## Caenorhabditis elegans CELE_ZK1127.13 Phage tail protein

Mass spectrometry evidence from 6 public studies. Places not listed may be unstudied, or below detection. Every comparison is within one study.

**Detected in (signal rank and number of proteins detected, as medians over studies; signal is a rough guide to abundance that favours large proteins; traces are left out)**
whole organism [no. 2300 of 4500 (3 studies, 1800 to 3200)]
young adult [no. 3200 of 5400 (1 study)]

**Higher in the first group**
day 5 vs day 1 of adulthood, wild type, in whole adult C. elegans worms: 2.7-fold (n=4)
daf-2(e1370) vs wild type, both at day 15 of adulthood, in whole adult C. elegans worms: quantified only in daf-2 day 15 (n=4)

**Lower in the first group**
UV-B (60 mJ/cm2, 6 h) vs mock treatment, in whole L1 larvae of Caenorhabditis elegans lin-52(n771) mutants: 1.7-fold (n=5)